== Cricetulus griseus Sorcin (SRI) ==

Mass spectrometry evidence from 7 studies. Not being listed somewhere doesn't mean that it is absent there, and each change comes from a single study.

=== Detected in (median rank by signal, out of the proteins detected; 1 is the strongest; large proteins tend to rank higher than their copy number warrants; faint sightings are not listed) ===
- CHO cells | #460 of 1100 (1 study)
- CHO-K1 cells | #1200 of 3700 (4 studies, 480 to 1500)
- V79 cells | #1400 of 2200 (1 study)
- CHO-K1GS cells | #2700 of 4700 (1 study)

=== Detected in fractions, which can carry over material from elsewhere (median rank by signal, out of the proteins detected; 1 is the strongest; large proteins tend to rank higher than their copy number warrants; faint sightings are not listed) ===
- CHO cells, culture medium | #260 of 1400 (1 study)

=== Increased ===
- concentrated feed (hyperosmolality) vs control medium addition, day 6 — CHO DP-12 cells in fed-batch suspension culture, day 6 — 1.6-fold (n=4)